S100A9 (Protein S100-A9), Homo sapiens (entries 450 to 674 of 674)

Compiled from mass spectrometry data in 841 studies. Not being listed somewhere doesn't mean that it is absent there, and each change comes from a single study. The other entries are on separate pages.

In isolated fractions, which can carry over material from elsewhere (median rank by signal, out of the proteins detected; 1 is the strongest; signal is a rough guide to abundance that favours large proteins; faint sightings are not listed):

- skin, amyloid fibril extract [rank 220 of 1900 (1 study)]
- spinal microtissues, culture medium [rank 140 of 830 (1 study)]
- blood plasma, depleted of abundant proteins [rank 160 of 1000 (16 studies, middle half 130 to 230)]
- HEK293 cells, Sarkosyl-soluble fraction [rank 320 of 3300 (1 study)]
- prefrontal cortex, extracellular vesicles [rank 160 of 820 (1 study)]
- mesenchymal stromal cells, extracellular vesicles [rank 260 of 2200 (1 study)]
- leukocyte- and platelet-rich fibrin, culture medium [rank 170 of 900 (1 study)]
- keratinocytes, culture medium [rank 220 of 1400 (2 studies, 180 to 260)]
- blood serum, depleted of abundant proteins [rank 180 of 870 (5 studies, 99 to 250)]
- prefrontal cortex, small extracellular vesicles [rank 140 of 510 (1 study)]
- A549 cells, late endosomes (Homo sapiens with Influenza A virus) [rank 520 of 7200 (1 study)]
- platelets, secretome [rank 270 of 1900 (1 study)]
- MDA-MB-231 cells, extracellular vesicles [rank 280 of 2100 (1 study)]
- HBEC34-KT cells, culture medium [rank 250 of 1400 (1 study)]
- plasma cells, cell surface [rank 420 of 3500 (1 study)]
- glomerulus, extracellular matrix-enriched fraction [rank 230 of 1100 (1 study)]
- frontal cortex, aggregate-depleted supernatant [rank 280 of 1500 (1 study)]
- liver, microsomes [rank 470 of 3800 (1 study)]
- carotid atherosclerotic plaque, extracellular vesicles [rank 240 of 980 (2 studies, 170 to 320)]
- amniotic fluid, extracellular vesicles [rank 470 of 3400 (2 studies, 120 to 820)]
- liver, RIPA-soluble fraction [rank 390 of 2200 (1 study)]
- 3D bone model, culture medium [rank 410 of 2300 (1 study)]
- LNCaP cells, extracellular vesicles [rank 540 of 3800 (1 study)]
- A549 cells, early endosomes (Homo sapiens with Influenza A virus) [rank 760 of 7400 (1 study)]
- KG-1a cells, SMA-resistant membranes [rank 460 of 2700 (1 study)]
- prefrontal cortex, large extracellular vesicles [rank 310 of 1100 (1 study)]
- kidney tubulointerstitium, extracellular matrix-enriched fraction [rank 370 of 1500 (1 study)]
- spinal cord, synaptoneurosomes [rank 770 of 5500 (1 study)]
- RKO cells, culture medium [rank 490 of 2200 (1 study)]
- T128 cells, cell surface [rank 560 of 2800 (1 study)]
- white matter, extracellular vesicles [rank 630 of 3500 (1 study)]
- U2OS cells, mitochondria [rank 490 of 2100 (1 study)]
- BV-173 cells, cell surface [rank 550 of 2500 (1 study)]
- PC-3 cells, extracellular vesicles [rank 690 of 3600 (1 study)]
- BLaER1 cells, chromatin [rank 810 of 4800 (1 study)]
- MDA-MB-231 cells, nucleus [rank 840 of 4600 (1 study)]
- BxPC-3 cells, culture medium [rank 630 of 2600 (1 study)]
- LS1034 cells, culture medium [rank 960 of 5700 (1 study)]
- hippocampus, lysis buffer extract [rank 840 of 4300 (1 study)]
- angular gyrus, sarkosyl-insoluble fraction [rank 820 of 4000 (1 study)]
- H1299 cells, nuclear inclusions [rank 780 of 3300 (1 study)]
- MEG-01 cells, secretome [rank 650 of 2300 (1 study)]
- RPE1 cells, DNA-protein cross-links [rank 650 of 2200 (1 study)]
- fibroblasts, mitochondria-enriched membranes [rank 780 of 3100 (1 study)]
- U2OS cells, mitochondrial membranes [rank 880 of 3600 (1 study)]
- retina, lysis buffer extract [rank 970 of 4400 (1 study)]
- iPSC-derived motor neurons, synaptosomes [rank 950 of 3300 (1 study)]
- hippocampus, RIPA buffer extract [rank 1200 of 4200 (1 study)]
- retina, RIPA buffer extract [rank 1300 of 4600 (1 study)]
- metastatic melanoma tissue, extracellular vesicles [rank 1500 of 6000 (1 study)]
- IMR-90 cells, insoluble fraction [rank 2000 of 7300 (1 study)]
- engineered vascular tissue, soluble extract [rank 2200 of 8100 (1 study)]
- engineered vascular tissue, ECM-enriched extract (guanidine) [rank 2100 of 7800 (1 study)]

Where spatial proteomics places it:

- cytosol [THP-1 cells]

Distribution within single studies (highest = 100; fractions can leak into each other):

- SUM149PT cells 100, BT-20 cells 18, CAL-51 cells 10, HCC38 cells 9, down to T47D cells 7
- MDA-MB-468 cells 100, HCC1937 cells 17, SUM185PE cells 14, MDA-MB-231 cells 10, down to HCC1599 cells 9
- Kupffer cells 100, hepatocytes 1, liver sinusoidal endothelial cells 1, hepatic stellate cells 1
- BV-173 cells cell surface 100, SUP-B15 cells cell surface 69, TOM-1 cells cell surface 55, SEM cells cell surface 50, down to RS4;11 cells cell surface 13
- BT-20 cells 100, MDA-MB-415 cells 4, HCC1937 cells 2, T47D cells 1, down to MCF7 cells 1
- Mono-Mac-6 cells 100, SKM-1 cells 85, MM6 cells 67, THP-1 cells 37, down to SET-2 cells 1
- pelvis 100, vertebra 99, skull 38
- stromal vascular fraction 100, white adipose tissue 18, adipocytes 1
- fractions of blood plasma: extracellular vesicles 100, whole 56, depleted of abundant proteins 38
- bone marrow reticulocytes 100
- MCF10A cells 100, MDA-MB-231 cells 1, BT-549 cells 1
- fractions of MDA-MB-231 cells: large extracellular vesicles 100, motile vesicles 32, blebbisomes 21, small extracellular vesicles 13

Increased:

- about 26 weeks vs about 20 weeks of gestation [albumin-depleted amniotic fluid from pregnant women]: 2.6-fold (n=7)
- about 31-33 weeks vs about 20 weeks of gestation [albumin-depleted amniotic fluid from pregnant women]: 7.1-fold (n=7)
- about 31-33 weeks vs about 26 weeks of gestation [albumin-depleted amniotic fluid from pregnant women]: 3-fold (n=7)
- term vs second trimester gestation [extracellular vesicles isolated from human amniotic fluid]: 8.3-fold (n=6)
- Crohn's disease affected area vs control [ascending colon biopsies from pediatric patients]: 24-fold (n=32)
- ulcerative colitis affected area vs control [ascending colon biopsies from pediatric patients]: 25-fold (n=30)
- Crohn's disease affected area vs non-affected area [ascending colon biopsies from pediatric patients]: 3.1-fold (n=32)
- ulcerative colitis affected area vs non-affected area [ascending colon biopsies from pediatric patients]: 10-fold (n=9)
- SARS-CoV-2 infection vs mock [primary human brain astrocytes cultured from healthy cortical tissue]: 1.6-fold (n=3)
- HIV-1 and SARS-CoV-2 co-infection vs mock [primary human brain astrocytes cultured from healthy cortical tissue]: 2.1-fold (n=3)
- 24 h after induction vs uninduced, both DMSO vehicle [chromatin fraction of human BLaER1 cells]: 20-fold (n=3)
- acute-phase COVID-19 vs recovery phase [blood plasma proteins enriched on silica beads from COVID-19 patients]: 2.9-fold (n=16)
- bacterial infection vs viral infection [blood plasma of children, depleted of 12 abundant proteins]: 2.5-fold (n=38)
- MIS-C acute stage vs febrile viral infection [blood plasma of children]: 3.3-fold (n=16)
- activated platelet-rich plasma vs platelet-poor plasma [blood plasma fractions of elderly patients after depletion of abundant proteins]: 2.6-fold (n=32)
- 7 days storage vs immediate processing, citrate tube [large extracellular vesicles isolated from blood plasma of healthy adults]: 91-fold (n=3)
- immediately after sprint-interval exercise vs before exercise [blood plasma of adults undergoing sprint-interval exercise]: 3-fold (n=8)
- severe vs mild COVID-19 [extracellular vesicles isolated from human blood plasma]: 2.2-fold (n=8)
- pulmonary arterial hypertension vs healthy control [blood plasma from adult humans]: 2.1-fold (n=76)
- COVID-19 patients vs healthy controls [high-abundance-protein-depleted serum from adult humans]: 1.5-fold (n=7)
- end of surgery vs before surgery [serum of patients undergoing elective major surgery]: 3.6-fold (n=20)
- first postoperative day vs before surgery [serum of patients undergoing elective major surgery]: 4.2-fold (n=20)
- activated TB vs controls [serum extracellular vesicles from healthy adult volunteers in a TB risk study]: 2-fold (n=16)
- tuberculosis at diagnosis vs controls [extracellular vesicles isolated from human serum]: 2-fold (n=16)
- complicated lesion vs atheromatous plaque [human carotid artery tissue]: 45-fold (n=5)
- complicated lesion vs atheromatous plaque [human carotid artery tissue]: 17000-fold (n=5)
- subarachnoid hemorrhage vs control [cerebrospinal fluid from human patients]: 3.5-fold (n=4)
- primary colorectal cancer tumour vs normal colon tissue [formalin-fixed paraffin-embedded tissue from colorectal cancer patients]: 2.6-fold (n=16)
- primary colorectal carcinoma vs normal adjacent mucosa [colon tissue of patients with metastatic colorectal cancer]: 4.8-fold (n=4)
- colorectal cancer tumor vs adjacent normal tissue [colon tissue from colorectal cancer patients]: 3.5-fold (n=45)
- inflamed Crohn's disease vs non-IBD control [colon mucosa from surgical resections of humans]: 9.6-fold (n=8)
- colorectal cancer vs adenoma [colorectal carcinoma tissue vs colorectal adenoma tissue]: 4.2-fold (n=30)
- colorectal adenocarcinoma vs matched benign colonic mucosa [colorectal adenocarcinoma tissue of colorectal cancer patients vs colonic mucosa of colorectal cancer patients]: 13-fold (n=15)
- Torin vs DMSO [cultured human cells (FamC set)]: 1.5-fold (n=4)
- lesional vs non-lesional skin of psoriasis patients [laser-microdissected dermis of human skin biopsies]: 5.1-fold (n=8)
- DRESS vs healthy skin [pan-cytokeratin-positive keratinocytes laser-microdissected from FFPE skin biopsies of people]: 9.7-fold (n=5)
- toxic epidermal necrolysis vs healthy skin [pan-cytokeratin-positive keratinocytes laser-microdissected from FFPE skin biopsies of people]: 21-fold (n=5)
- IL-1β vs vehicle control [human HaCaT keratinocyte cell pellets]: 3.1-fold (n=5)
- middle-dose deoxynivalenol vs DMSO vehicle [differentiated human HepaRG hepatocyte-like cells]: 1.8-fold (n=4)
- high-dose deoxynivalenol vs DMSO vehicle [differentiated human HepaRG hepatocyte-like cells]: 1.9-fold (n=4)
- HK83 Δhcp vs wild-type HK83, both with A. actinomycetemcomitans JP2 [immortalized human gingival keratinocyte HGEK-16 cells]: 1.9-fold (n=6)
- HK83 Δtle5 Δglh vs wild-type HK83, both with A. actinomycetemcomitans JP2 [immortalized human gingival keratinocyte HGEK-16 cells]: 2.7-fold (n=6)
- 25 µM mitragynine (24 h) vs DMSO vehicle [human HT-29 colorectal adenocarcinoma cells]: 3-fold (n=5)
- 50 µM mitragynine (24 h) vs DMSO vehicle [human HT-29 colorectal adenocarcinoma cells]: 4.6-fold (n=5)
- ulcer edge vs paired non-involved tissue [ileal biopsies from patients with Crohn's disease]: 2.7-fold (n=8)
- aneurysm tissue without thrombus vs control aorta [infrarenal abdominal aorta tissue from human adults]: 18-fold (n=5)
- lesional vs non-lesional skin of psoriasis patients [laser-microdissected inner epidermis (excluding stratum corneum) of human skin biopsies]: 20-fold (n=8)
- lesional psoriasis skin vs healthy control skin [laser-microdissected inner epidermis (excluding stratum corneum) of human skin biopsies]: 82-fold (n=8)
- Crohn's disease vs healthy control [intestinal biopsies (ileum or colon) from newly diagnosed, treatment-naive patients and healthy controls]: 7.2-fold (n=67)
- pro-fibrotic conditions (no bFGF, higher seeding density) vs control (bFGF) [decellularized extracellular matrix deposited by iPSC-derived cardiac fibroblasts]: 4.8-fold (n=3)
- iPSC-derived endothelial cells (day 21) vs undifferentiated iPSCs [human iPSC-derived endothelial cells vs human induced pluripotent stem cells]: 3-fold (n=3)
- day 17 of differentiation vs day 0 [human induced pluripotent stem cells differentiated into keratinocytes in culture]: 2.9-fold (n=5)
- LPS (24 h) vs unstimulated [human iPSC-derived macrophages (KOLF2 line) differentiated in culture]: 4.1-fold (n=3)
- LPS (100 ng/ml, 24 h) vs untreated [human iPSC-derived microglia from healthy control lines]: 7.2-fold (n=2, technical repeats)
- T-cell-mediated rejection vs stable graft function control [formalin-fixed paraffin-embedded kidney transplant biopsies from patients]: 5.4-fold (n=5, technical repeats)
- diabetic kidney disease vs non-diseased kidney [formalin-fixed paraffin-embedded kidney explant tissue from humans]: 2.3-fold (n=5)
- hypoxia (1% O2, 48 h) then 5-day normoxic recovery vs normoxia at day 25 [iPSC-derived kidney organoids at day 25 of differentiation]: quantified only in d25 post-hypoxia (n=4)
- severe alcohol-related hepatitis vs healthy liver [RIPA-soluble protein fraction of human liver tissue]: 3.2-fold (n=11)
- severe alcohol-related hepatitis vs alcohol-related cirrhosis [RIPA-soluble protein fraction of human liver tissue]: 3.8-fold (n=12)
- classical Hodgkin lymphoma cells vs germinal centre B cells [laser-microdissected cells from FFPE lymph node tissue of a patient with composite lymphoma]: 2.4-fold (n=4, technical repeats)
- formalin-fixed paraffin-embedded vs fresh frozen preservation [WHO grade I meningioma tumour tissue from patients]: 1.9-fold (n=8)
- wild-type COX4I1 cDNA vs empty vector [mitochondria isolated from COX4I1-knockout human MOLM-13 leukemia cells]: 2.9-fold (n=3)
- HPV8 E7 expression vs empty vector [human N/TERT keratinocytes grown on fibronectin-coated dishes for 96 h]: 11-fold (n=6)
- ATG9A knockout vs sgGAL4 control [human OVCAR-8 ovarian cancer cells]: 1.7-fold (n=3)
- pancreatic ductal adenocarcinoma vs normal [formalin-fixed paraffin-embedded pancreas tissue from people]: 3.6-fold (n=9)
- day 59 duct-like organoids vs day 13 pancreatic progenitors [pancreatic cells differentiated in vitro from human embryonic stem cell line HUES8]: 16-fold (n=3)
- long-term zinc treatment vs untreated [human PC-3 prostate cancer cells]: quantified only in PC-3 zinc (n=3)
- β-boswellic acid (50 µM, 48 h) vs untreated [human PC-3 prostate cancer cells]: 3.6-fold (n=3)
- lapatinib plus human serum vs lapatinib alone [human SK-BR-3 breast cancer cells]: 2.3-fold (n=2)
- psoriatic lesional skin vs healthy skin [skin biopsies of human volunteers and psoriasis patients]: 22-fold (n=5)
- lesional vs normally looking skin of psoriasis patients [skin biopsies of human volunteers and psoriasis patients]: 9.7-fold (n=5)
- skin incision vs contralateral non-incised skin [skin biopsies of human volunteers]: 18-fold (n=21)
- 2 days after wounding vs 1 day after wounding [full-thickness skin biopsies from leg wounds of healthy older adults]: 3.6-fold (n=14)
- 7 days after wounding vs 1 day after wounding [full-thickness skin biopsies from leg wounds of healthy older adults]: 3.8-fold (n=14)
- periprosthetic joint infection vs non-infectious arthroplasty failure [sonicate fluid from arthroplasty components removed at revision surgery from people]: 12-fold (n=24)
- postoperative leakage vs no leakage, day 3 after surgery [postoperative abdominal drain fluid from patients after pancreatic surgery]: 2.2-fold (n=14)
- Sjögren's syndrome dry eye vs healthy subjects [tear fluid collected on Schirmer strips from human adults]: 2.4-fold (n=6)
- M1 polarisation (IFN-γ and LPS) vs unpolarised M0 [serum-free conditioned medium from PMA-differentiated human THP-1 macrophages]: 2.1-fold (n=3)
- squamous cell carcinoma vs basal cell carcinoma [tumour interstitial fluid from human skin tumour biopsies]: 8.2-fold (n=7)
- prostratin vs untreated [human U1 promonocytic cells latently infected with HIV-1]: 1.5-fold (n=3)
- DON plus prostratin vs untreated [human U1 promonocytic cells latently infected with HIV-1]: 1.6-fold (n=3)
- reconditioning with whole blood vs decellularized [tissue-engineered human veins]: 4.4-fold (n=15)

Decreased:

- adrenocortical tumour vs normal adrenal tissue [adrenal gland tissue from children]: 2.4-fold (n=32)
- MIS-C fully recovered vs MIS-C acute stage [blood plasma of children]: 7.3-fold (n=8)
- 4 months after COVID-19 vs acute phase [serum from human adults depleted of abundant proteins]: 1.7-fold (n=16)
- BT-549 triple-negative breast cancer cells vs non-tumorigenic MCF-10A cells [human BT-549 breast cancer cells vs human MCF-10A breast epithelial cells]: 1200-fold (n=9)
- wild-type anastellin (30 µM, 24 h) vs untreated [conditioned basal media from primary human coronary artery smooth muscle cells]: 2-fold (n=3)
- conversion into adipocyte-like cells vs non-converted fibroblasts [normal human dermal fibroblasts cultured in vitro]: quantified only in Fibroblasts (n=6)
- 14 days of differentiation (PBS) vs undifferentiated [human neural stem cells differentiated in culture for 14 days vs human neural stem cells in culture]: 5.1-fold (n=3)
- active eosinophilic esophagitis vs controls without active disease [esophageal biopsies from people]: 5.1-fold (n=15)
- Barrett's esophagus vs normal esophagus [esophageal biopsies from humans]: 49-fold (n=5)
- eosinophilic esophagitis vs healthy control [esophageal epithelial biopsies from adults]: 3-fold (n=10)
- 5 µM FRB44 vs untreated [patient-derived GNS166 glioma stem cells cultured as adherent neural stem cell cultures]: 2-fold (n=4)
- V8 protease (24 h) vs vehicle control [culture medium of human HaCaT keratinocytes]: 3.2-fold (n=5)
- 10 µM tebufenpyrad vs DMSO, 24 h [differentiated human HepaRG liver cells]: 1.6-fold (n=3)
- hepatocellular carcinoma tumor vs adjacent non-tumor tissue [liver tissue from patients with hepatocellular carcinoma]: 2.7-fold (n=124)
- hepatocellular carcinoma vs intrahepatic cholangiocarcinoma on normal liver [fresh-frozen tumour tissue from patients with liver or bile duct cancers]: 8.3-fold (n=6)
- M1 macrophages vs monocytes [monocyte-derived myeloid cells from healthy human blood donors vs monocytes from healthy human blood donors]: 6.5-fold (n=3)
- M2 macrophages vs monocytes [monocyte-derived myeloid cells from healthy human blood donors vs monocytes from healthy human blood donors]: 5.1-fold (n=3)
- TGF-β1 (10 days) vs untreated [human MCF10A cells]: 1.7-fold (n=2)
- long-term estrogen-deprived (LTED) vs parental, both serum-starved and unstimulated [human MCF7 breast cancer cells]: quantified only in parental 0 min (n=3)
- long-term estrogen-deprived (LTED) cells in their own estrogen-free medium vs parental cells in normal medium [human MCF7 breast cancer cells]: quantified only in parental (n=3)
- tamoxifen-resistant (TAMR) cells with 4-hydroxytamoxifen vs parental cells in normal medium [human MCF7 breast cancer cells]: 40-fold (n=3)
- long-term estrogen deprivation vs parental regular medium [human MCF7 breast cancer cells]: 2.1-fold (n=3)
- MDA-MB-231 triple-negative breast cancer cells vs non-tumorigenic MCF-10A cells [human MDA-MB-231 breast cancer cells vs human MCF-10A breast epithelial cells]: 960-fold (n=9)
- interleukin-4 (M2a polarisation) vs M-CSF-only control [surface proteins of human monocyte-derived macrophages differentiated in culture from CD14+ blood monocytes]: 1.7-fold (n=2)
- CAF-induced MDSC vs immature dendritic cells [monocyte-derived myeloid cells from healthy human blood donors]: 1.7-fold (n=3)
- PC3 prostate cancer cells vs benign RWPE-1 cells, both in MEM [human PC3 prostate cancer cells vs human RWPE-1 benign prostate epithelial cells]: quantified only in RWPE-1 MEM (n=3)
- KSFM vs MEM culture medium in RWPE-1 cells [human RWPE-1 benign prostate epithelial cells]: 2-fold (n=3)
- 6 months after non-surgical periodontal treatment vs before treatment [saliva of adults with stage III grade C periodontitis]: 1.6-fold (n=10)
- primary ciliary dyskinesia vs cystic fibrosis before therapy [sputum of adults and adolescents]: 1.5-fold (n=29)
- 20 nm ammonium gold nanoparticles (15 µg/mL, 24 h) vs untreated [undifferentiated human THP-1 monocytic cells]: 19-fold (n=3)
- TNF plus cycloheximide (4 h) vs before treatment [culture supernatant of human THP-1 cells]: 1.7-fold (n=4)
- TNF plus cycloheximide (24 h) vs before treatment [culture supernatant of human THP-1 cells]: 1.8-fold (n=4)
- DYRK1A inhibitor SM13797 (24 h) vs DMSO [human THP-1 cells]: 1.4-fold (n=3)
- U266 EVs vs MM.1s EVs [extracellular vesicles from human U266 multiple myeloma cells vs extracellular vesicles from human MM.1s multiple myeloma cells]: 7.8-fold (n=3)
- DON vs untreated [human U937 promonocytic cells]: 1.3-fold (n=3)
- osteoblastic vs osteolytic prostate cancer bone metastasis [decalcified lumbar vertebral cancellous bone from human cadavers]: 3.4-fold (n=14)

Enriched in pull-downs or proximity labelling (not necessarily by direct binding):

- CD9-TurboID vs cytosolic TurboID, 30 min biotin [streptavidin pull-downs of biotinylated proteins from CD9-knockout human A549 lung epithelial cells]: quantified only in CD9 uninfected 30 min (n=3)
- nanoparticle set A enrichment vs no nanoparticles [human cerebrospinal fluid peptides in the flow-through of mixed-mode anion exchange glycopeptide enrichment]: 21-fold (n=2)
- nanoparticle set B enrichment vs no nanoparticles [human cerebrospinal fluid peptides in the flow-through of mixed-mode anion exchange glycopeptide enrichment]: 8.4-fold (n=2)
- 1 µM EdU vs no EdU [EdU-labelled chromatin pull-downs from human cultured cells]: quantified only in 1 µM EdU (n=3)
- APEX2-ULK1 vs APEX2 alone, both with FIP200 siRNA [APEX2 proximity-labelling streptavidin pull-downs from human HEK293 Flp-In T-REx cells]: 3.4-fold (n=3)
- CPOX-HA pull-down vs mock [anti-HA pull-downs from human HEK293 cells]: 2.6-fold (n=4)
- with hydroxylamine vs without hydroxylamine [acyl-biotin exchange pull-downs from human HEK293T cells]: quantified only in with hydroxylamine (n=2)
- EMC1-myc (Bpa variants) pull-down vs empty vector control [anti-myc pull-downs from human HEK293T cells]: 2.8-fold (n=4)
- PRICKLE3 miniTurboID vs miniTurboID alone [streptavidin pull-downs of biotinylated proteins from human HEK293 T-REx cells expressing miniTurboID-V5]: 3.5-fold (n=5)
- 3D spheroids (tumor-initiating cell enriched) vs 2D culture [human L3.6pl pancreatic cancer cells]: 2.3-fold (n=2)
- 3D spheroids (tumor-initiating cell enriched) vs 2D culture [human L3.6sl pancreatic cancer cells]: 4.7-fold (n=2)
- anti-SUMO2/3 IP vs control IgG IP, in wild-type cells [immunoprecipitates from human U2OS cells]: quantified only in WT SUMO2/3 IP (n=3)

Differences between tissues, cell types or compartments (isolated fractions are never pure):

- late vs early endosomes, infected without amphotericin B [Homo sapiens A549 cells]: 1.8-fold higher (n=3)
- adipocyte-fraction EVs vs stromal vascular fraction EVs [Homo sapiens extracellular vesicles]: 11-fold lower (n=11)
- primary adipocytes vs stromal vascular fraction [Homo sapiens]: 88-fold lower (n=7)
- anion exchange late peak vs protein extract [guanidine-HCl extracts of thoracic aortic aneurysm tissue from patients]: 8.7-fold higher (n=4)
- extracellular vesicles vs neat plasma [Homo sapiens blood plasma]: 3.2-fold higher (n=2, technical repeats)
- density fraction 4 (endo-lysosomal-enriched EVs) vs fraction 1 (plasma membrane-enriched EVs) [extracellular vesicles isolated by density gradient from postmortem brain tissue of individuals with Alzheimer's disease]: 1.9-fold lower (n=8)
- immune-enriched vs tumor-enriched cellular neighborhood [archival FFPE triple-negative breast cancer tissue, laser-microdissected cellular neighborhoods]: 8.1-fold higher (n=4)
- nucleus vs cytosol, resting cells [Homo sapiens CD4+ T cells]: 1.9-fold higher (n=3)
- isolated cerebral vessels vs bulk cortical tissue [cortical brain tissue of healthy adult humans]: 9.4-fold higher (n=4)
- epithelium overlying fibroblastic foci vs IPF alveoli [laser-capture microdissected formalin-fixed lung tissue from humans]: 2.1-fold lower (n=11)
- nuclear vs cytoplasmic fraction, mock-infected [Homo sapiens foreskin fibroblasts]: 13-fold higher (n=3)
- HUVECs vs iPSCs [Homo sapiens]: 2.3-fold higher (n=3)
- inner foreskin vs outer foreskin [Homo sapiens]: 3.1-fold higher (n=26)
- low-density vs normal-density neutrophils, both from G-CSF-treated donors [Homo sapiens]: 2.5-fold lower (n=6)
- blood vessels vs alveoli [laser-microdissected formalin-fixed paraffin-embedded lung sections from people with idiopathic pulmonary fibrosis]: 3.6-fold lower (n=3)
- monocytes vs CD8+ T cells [Homo sapiens]: 47-fold higher (n=4)
- PC3 vs 22RV1 cells, both vehicle controls in full medium [Homo sapiens]: 9.4-fold lower (n=2)
- large EVs vs small EVs, both from non-demented controls [Homo sapiens prefrontal cortex]: 3.6-fold lower (n=3, technical repeats)
- red blood cells vs dermal interstitial fluid [Homo sapiens]: 46-fold higher (n=5)
- skull vs pelvis [Homo sapiens]: 2.5-fold lower (n=15)
- skull vs vertebra [Homo sapiens]: 2.2-fold lower (n=15)
- synovial fluid vs blood plasma [Homo sapiens]: 5.7-fold higher (n=9)
- type 2 vs type 1 fibres, before training [Homo sapiens]: 2-fold lower (n=4)
- whole adipose tissue vs stromal vascular fraction [Homo sapiens]: 5.6-fold lower (n=7)
- white matter vs cortex in control brain [laser-microdissected formalin-fixed post-mortem human brain tissue]: 2-fold higher (n=3)

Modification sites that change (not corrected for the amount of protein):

- T113 phosphorylation (P06702): CRP-XL (10 µg/ml, 5 min) vs resting [washed blood platelets from healthy adult volunteers]: 1.4-fold higher (n=5)
- T113 phosphorylation (P06702): FGF7 (8 min) vs untreated [human BT20 breast cancer cells]: 6.1-fold lower (n=2)
- T113 phosphorylation (P06702): tamoxifen-resistant (TAMR) vs parental, both serum-starved and unstimulated [human MCF7 breast cancer cells]: 36-fold lower (n=3)
- T113 phosphorylation (P06702): pancreatic tumor vs non-tumor tissue [human pancreatic tissue]: 11-fold higher (n=15)